Title: LOC100286036, Malic enzyme in Zea mays

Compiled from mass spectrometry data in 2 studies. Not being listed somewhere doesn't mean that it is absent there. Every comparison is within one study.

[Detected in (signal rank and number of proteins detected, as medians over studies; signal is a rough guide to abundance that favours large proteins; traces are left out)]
* root — #180 of 1000 (2 studies, 92 to 260)
* leaf — #330 of 1400 (2 studies, 65 to 600)

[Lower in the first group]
* PEG osmotic stress vs control in tolerant line, in leaves of popcorn maize seedlings of the osmotic-tolerant inbred line 1824-2: 1.9-fold (n=3)
* PEG osmotic stress vs control in sensitive line, in roots of popcorn maize seedlings of the osmotic-sensitive inbred line 1877-3: 2.4-fold (n=3)